Human type B3 versus type A thymoma: tumour tissue proteome

Fresh-frozen surgical specimens of thymoma were classified by pathologists according to the WHO scheme and analysed by data-independent acquisition mass spectrometry. Type A thymoma consists mainly of bland spindle or oval epithelial cells with few lymphocytes and carries an excellent prognosis. Type B3 is an epithelial-predominant tumour of atypical polygonal cells that still hosts immature T cells, and it behaves much more aggressively. The two types can look alike with routine markers, so protein differences between them are of diagnostic interest.

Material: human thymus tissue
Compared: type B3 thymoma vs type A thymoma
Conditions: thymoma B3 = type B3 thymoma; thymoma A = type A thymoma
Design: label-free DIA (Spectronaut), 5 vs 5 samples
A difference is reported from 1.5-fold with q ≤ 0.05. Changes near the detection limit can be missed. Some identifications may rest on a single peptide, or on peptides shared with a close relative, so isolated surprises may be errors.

Of 2279 proteins compared, 119 were higher and 49 lower in “thymoma B3” than in “thymoma A”.

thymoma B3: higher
PGM2L1 Glucose 1,6-bisphosphate synthase  9.9x, 3/3 agree, q=0.01
ADA Adenosine deaminase  9.9x, 5/5 agree, q=0.01
SELL L-selectin  8.8x, 4/4 agree, q=0.05
RPL21 Large ribosomal subunit protein eL21  7.4x, 5/5 agree, q=0.01
DCK Deoxycytidine kinase  7.4x, 5/5 agree, q=0.005
ARHGAP45 Rho GTPase-activating protein 45  6.6x, 4/4 agree, q=0.02
STMN1 Stathmin  6.6x, 5/5 agree, q=0.006
HPGD 15-hydroxyprostaglandin dehydrogenase [NAD(+)]  6.4x, 2/2 agree, q=0.01
MCM3 DNA replication licensing factor MCM3  5.8x, 5/5 agree, q=0.01
SASH3 SAM and SH3 domain-containing protein 3  5.6x, 4/4 agree, q=0.02
MCM4 DNA replication licensing factor MCM4  5.1x, 5/5 agree, q=0.01
RAC2 Ras-related C3 botulinum toxin substrate 2  5x, 5/5 agree, q=0.006
MCM6 DNA replication licensing factor MCM6  4.9x, 5/5 agree, q=0.01
PGP Glycerol-3-phosphate phosphatase  4.9x, 5/5 agree, q=0.04
GOT1 Aspartate aminotransferase, cytoplasmic  4.6x, 5/5 agree, q=0.05
MCM7 DNA replication licensing factor MCM7  4.4x, 5/5 agree, q=0.003
MCM2 DNA replication licensing factor MCM2  4.4x, 5/5 agree, q=0.02
ACOT7 Cytosolic acyl coenzyme A thioester hydrolase  4.3x, 5/5 agree, q=0.02
BID BH3-interacting domain death agonist  4.1x, 5/5 agree, q=0.04
SEPTIN1 Septin-1  4x, 5/5 agree, q=0.006
RPL27 Large ribosomal subunit protein eL27  3.8x, 5/5 agree, q=0.01
DUT Deoxyuridine 5'-triphosphate nucleotidohydrolase, mitochondrial  3.6x, 5/5 agree, q=0.02
DCTPP1 dCTP pyrophosphatase 1  3.5x, 5/5 agree, q=0.003
LIG1 DNA ligase 1  3.4x, 4/4 agree, q=0.02
PPP1R14B Protein phosphatase 1 regulatory subunit 14B  3.3x, 5/5 agree, q=0.01
DGKA Diacylglycerol kinase alpha  3.3x, 5/5 agree, q=0.01
MAP2K1 Dual specificity mitogen-activated protein kinase kinase 1  3.1x, 5/5 agree, q=0.01
ADSL Adenylosuccinate lyase  3x, 5/5 agree, q=0.01
ETHE1 Persulfide dioxygenase ETHE1, mitochondrial  3x, 5/5 agree, q=0.05
MBD3 Methyl-CpG-binding domain protein 3  2.9x, 4/4 agree, q=0.04
CRLF3 Cytokine receptor-like factor 3  2.8x, 5/5 agree, q=0.03
RPL12 Large ribosomal subunit protein uL11  2.7x, 5/5 agree, q=0.01
ARID1A AT-rich interactive domain-containing protein 1A  2.7x, 4/4 agree, q=0.04
LETM1 Mitochondrial proton/calcium exchanger protein  2.7x, 5/5 agree, q=0.01
TUBB Tubulin beta chain  2.7x, 5/5 agree, q=0.01
ANP32E Acidic leucine-rich nuclear phosphoprotein 32 family member E  2.7x, 5/5 agree, q=0.01
ACAA2 3-ketoacyl-CoA thiolase, mitochondrial  2.6x, 5/5 agree, q=0.01
UNC45A Protein unc-45 homolog A  2.6x, 5/5 agree, q=0.04
RPL4 Large ribosomal subunit protein uL4  2.6x, 5/5 agree, q=0.005
RPL32 Large ribosomal subunit protein eL32  2.6x, 5/5 agree, q=0.02
GMFG Glia maturation factor gamma  2.5x, 5/5 agree, q=0.03
CORO1A Coronin-1A  2.5x, 5/5 agree, q=0.03
PRKCB Protein kinase C beta type  2.5x, 5/5 agree, q=0.04
PA2G4 Proliferation-associated protein 2G4  2.5x, 5/5 agree, q=0.02
RPL31 Large ribosomal subunit protein eL31  2.5x, 5/5 agree, q=0.02
PPP6R1 Serine/threonine-protein phosphatase 6 regulatory subunit 1  2.5x, 5/5 agree, q=0.04
FERMT3 Fermitin family homolog 3  2.4x, 5/5 agree, q=0.02
GAPDH Glyceraldehyde-3-phosphate dehydrogenase  2.4x, 5/5 agree, q=0.01
EVL Ena/VASP-like protein  2.4x, 5/5 agree, q=0.04
ME2 NAD-dependent malic enzyme, mitochondrial  2.3x, 5/5 agree, q=0.02
HPRT1 Hypoxanthine-guanine phosphoribosyltransferase  2.2x, 5/5 agree, q=0.03
RPL23 Large ribosomal subunit protein uL14  2.2x, 5/5 agree, q=0.01
RPL27A Large ribosomal subunit protein uL15  2.2x, 5/5 agree, q=0.01
ELMO1 Engulfment and cell motility protein 1  2.2x, 5/5 agree, q=0.05
RPS25 Small ribosomal subunit protein eS25  2.2x, 5/5 agree, q=0.006
RPS5 Small ribosomal subunit protein uS7  2.2x, 5/5 agree, q=0.01
CSK Tyrosine-protein kinase CSK  2.1x, 5/5 agree, q=0.04
RPL10A Large ribosomal subunit protein uL1  2.1x, 5/5 agree, q=0.01
RPL14 Large ribosomal subunit protein eL14  2.1x, 5/5 agree, q=0.01
ARHGDIB Rho GDP-dissociation inhibitor 2  2.1x, 5/5 agree, q=0.03
RPL19 Large ribosomal subunit protein eL19  2.1x, 5/5 agree, q=0.05
FEN1 Flap endonuclease 1  2.1x, 5/5 agree, q=0.02
RPLP2 Large ribosomal subunit protein P2  2.1x, 5/5 agree, q=0.02
RPL13A Large ribosomal subunit protein uL13  2x, 5/5 agree, q=0.03
RPL7 Large ribosomal subunit protein uL30  2x, 5/5 agree, q=0.03
IDH2 Isocitrate dehydrogenase [NADP], mitochondrial  2x, 5/5 agree, q=0.02
RPLP0/RPLP0P6 Large ribosomal subunit protein uL10  2x, 5/5 agree, q=0.04
RPL18A Large ribosomal subunit protein eL20  2x, 5/5 agree, q=0.04
LDHB L-lactate dehydrogenase B chain  2x, 5/5 agree, q=0.01
RPS17 Small ribosomal subunit protein eS17  2x, 5/5 agree, q=0.05
RPS26/RPS26P11 Small ribosomal subunit protein eS26  1.9x, 5/5 agree, q=0.02
RPL30 Large ribosomal subunit protein eL30  1.9x, 5/5 agree, q=0.05
RPS8 Small ribosomal subunit protein eS8  1.9x, 5/5 agree, q=0.02
NME2 Nucleoside diphosphate kinase B  1.9x, 5/5 agree, q=0.04
RPS15A Small ribosomal subunit protein uS8  1.9x, 5/5 agree, q=0.02
PAICS Bifunctional phosphoribosylaminoimidazole carboxylase/phosphoribosylaminoimidazole succinocarboxamide synthetase  1.9x, 5/5 agree, q=0.04
RPS18 Small ribosomal subunit protein uS13  1.9x, 5/5 agree, q=0.05
CORO1C Coronin-1C  1.9x, 5/5 agree, q=0.05
RPS27 Small ribosomal subunit protein eS27  1.8x, 5/5 agree, q=0.02
LDHA L-lactate dehydrogenase A chain  1.8x, 5/5 agree, q=0.03
RPL18 Large ribosomal subunit protein eL18  1.8x, 5/5 agree, q=0.05
FKBP5 Peptidyl-prolyl cis-trans isomerase FKBP5  1.7x, 5/5 agree, q=0.04
RPS13 Small ribosomal subunit protein uS15  1.7x, 5/5 agree, q=0.04

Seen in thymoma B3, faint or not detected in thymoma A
ST3GAL6 Type 2 lactosamine alpha-2,3-sialyltransferase  4/5 replicates
DGKB Diacylglycerol kinase beta  4/5 replicates
WIPF1 WAS/WASL-interacting protein family member 1  4/5 replicates
PLCG1 1-phosphatidylinositol 4,5-bisphosphate phosphodiesterase gamma-1  4/5 replicates
SMC4 Structural maintenance of chromosomes protein 4  5/5 replicates
THEMIS Protein THEMIS  4/5 replicates
PDXP Chronophin  4/5 replicates
PPP2R1B Serine/threonine-protein phosphatase 2A 65 kDa regulatory subunit A beta isoform  4/5 replicates
AKR1B10 Aldo-keto reductase family 1 member B10  5/5 replicates
MKI67 Proliferation marker protein Ki-67  4/5 replicates
CTPS1 CTP synthase 1  5/5 replicates
TYMS Thymidylate synthase  4/5 replicates
SH2D1A SH2 domain-containing protein 1A  4/5 replicates
EPB41 Protein 4.1  4/5 replicates
RRM1 Ribonucleoside-diphosphate reductase large subunit  5/5 replicates
GOLPH3L Golgi phosphoprotein 3-like  4/5 replicates
FYB1 FYN-binding protein 1  4/5 replicates
IRF9 Interferon regulatory factor 9  4/5 replicates
CD1A T-cell surface glycoprotein CD1a  4/5 replicates
KPNA2 Importin subunit alpha-1  5/5 replicates
POLR3C DNA-directed RNA polymerase III subunit RPC3  4/5 replicates
DOCK8 Dedicator of cytokinesis protein 8  4/5 replicates
GPT2 Alanine aminotransferase 2  4/5 replicates
CDK1 Cyclin-dependent kinase 1  4/5 replicates
DEF6 Differentially expressed in FDCP 6 homolog  5/5 replicates
FMNL1 Formin-like protein 1  4/5 replicates
CD1E T-cell surface glycoprotein CD1e, membrane-associated  5/5 replicates
PTPN7 Tyrosine-protein phosphatase non-receptor type 7  4/5 replicates
TRAF3IP3 TRAF3-interacting JNK-activating modulator  4/5 replicates
ELP6 Elongator complex protein 6  4/5 replicates
CASP6 Caspase-6  4/5 replicates
HDAC7 Histone deacetylase 7  4/5 replicates
LBR Delta(14)-sterol reductase LBR  4/5 replicates
S100B Protein S100-B  4/5 replicates
FANCI Fanconi anemia group I protein  4/5 replicates
UBA52 Ubiquitin-ribosomal protein eL40 fusion protein  4/5 replicates

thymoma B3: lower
FARP1 FERM, ARHGEF and pleckstrin domain-containing protein 1  8.3x, 5/5 agree, q=0.01
HMGN1 Non-histone chromosomal protein HMG-14  8.2x, 4/4 agree, q=0.01
SEPTIN5 Septin-5  8x, 2/2 agree, q=0.03
HMGB1 High mobility group protein B1  6.1x, 5/5 agree, q=0.005
FAM169A Soluble lamin-associated protein of 75 kDa  5.6x, 4/4 agree, q=0.006
GPD2 Glycerol-3-phosphate dehydrogenase, mitochondrial  4.9x, 5/5 agree, q=0.01
AGRN Agrin  4.8x, 2/2 agree, q=0.01
AKR1E2 1,5-anhydro-D-fructose reductase  4.7x, 5/5 agree, q=0.02
HMGN2 Non-histone chromosomal protein HMG-17  4.5x, 5/5 agree, q=0.03
H1-3 Histone H1.3  4.2x, 5/5 agree, q=0.01
NECTIN1 Nectin-1  4.2x, 5/5 agree, q=0.02
PKP3 Plakophilin-3  3.9x, 4/4 agree, q=0.006
LGALS3 Galectin-3  3.9x, 5/5 agree, q=0.01
RCN1 Reticulocalbin-1  3.7x, 5/5 agree, q=0.03
LGALS1 Galectin-1  3.7x, 5/5 agree, q=0.01
STARD10 START domain-containing protein 10  3.2x, 4/4 agree, q=0.01
FKBP9 Peptidyl-prolyl cis-trans isomerase FKBP9  3x, 2/2 agree, q=0.05
PBDC1 Protein PBDC1  3x, 4/4 agree, q=0.01
TXNDC5 Thioredoxin domain-containing protein 5  2.9x, 5/5 agree, q=0.05
GSTO1 Glutathione S-transferase omega-1  2.8x, 5/5 agree, q=0.02
NHLRC2 NHL repeat-containing protein 2  2.8x, 5/5 agree, q=0.006
GAA Lysosomal alpha-glucosidase  2.8x, 5/5 agree, q=0.03
CRYL1 Lambda-crystallin homolog  2.8x, 5/5 agree, q=0.01
ACOT9 Acyl-coenzyme A thioesterase 9, mitochondrial  2.8x, 4/4 agree, q=0.04
AHNAK Neuroblast differentiation-associated protein AHNAK  2.7x, 5/5 agree, q=0.02
UTRN Utrophin  2.7x, 4/4 agree, q=0.03
DDAH2 Putative hydrolase DDAH2  2.7x, 5/5 agree, q=0.02
GMDS GDP-mannose 4,6 dehydratase  2.6x, 5/5 agree, q=0.03
HIBCH 3-hydroxyisobutyryl-CoA hydrolase, mitochondrial  2.6x, 5/5 agree, q=0.04
AKR1A1 Aldo-keto reductase family 1 member A1  2.6x, 5/5 agree, q=0.05
FUCA1 Tissue alpha-L-fucosidase  2.6x, 5/5 agree, q=0.05
SMS Spermine synthase  2.5x, 5/5 agree, q=0.02
CROCC Rootletin  2.5x, 5/5 agree, q=0.01
RTN4 Reticulon-4  2.5x, 5/5 agree, q=0.01
RCC2 Protein RCC2  2.4x, 5/5 agree, q=0.04
PDLIM7 PDZ and LIM domain protein 7  2.4x, 5/5 agree, q=0.04
ILK Scaffold protein ILK  2.3x, 5/5 agree, q=0.03
KIAA1217 Sickle tail protein homolog  2.2x, 5/5 agree, q=0.02
EZR Ezrin  2.2x, 5/5 agree, q=0.02
LRRC47 Leucine-rich repeat-containing protein 47  2.1x, 5/5 agree, q=0.04
CTNNA1 Catenin alpha-1  2x, 5/5 agree, q=0.03
KTN1 Kinectin  1.9x, 5/5 agree, q=0.03
ARMC1 Armadillo repeat-containing protein 1  1.9x, 4/4 agree, q=0.02
TPM2 Tropomyosin beta chain  1.9x, 5/5 agree, q=0.02
PRKCSH Glucosidase 2 subunit beta  1.8x, 5/5 agree, q=0.02
NUCB1 Nucleobindin-1  1.8x, 5/5 agree, q=0.05
HSPA1A/HSPA1B Heat shock 70 kDa protein 1A  1.8x, 5/5 agree, q=0.02
ACTN4 Alpha-actinin-4  1.7x, 5/5 agree, q=0.03
WARS1 Tryptophan--tRNA ligase, cytoplasmic  1.7x, 5/5 agree, q=0.05

Many proteins higher in B3 are typical of developing thymocytes, such as ADA, DCK, THEMIS, SH2D1A and L-selectin, alongside DNA replication and proliferation proteins (MCM2, MCM3, MCM4, MCM6, MCM7, Ki-67, thymidylate synthase, SMC4). Much of this side therefore reflects the T-cell component that distinguishes B-type tissue, rather than the tumour epithelium alone. The lower side includes epithelial and stromal proteins such as plakophilin-3, nectin-1, agrin and galectins 1 and 3.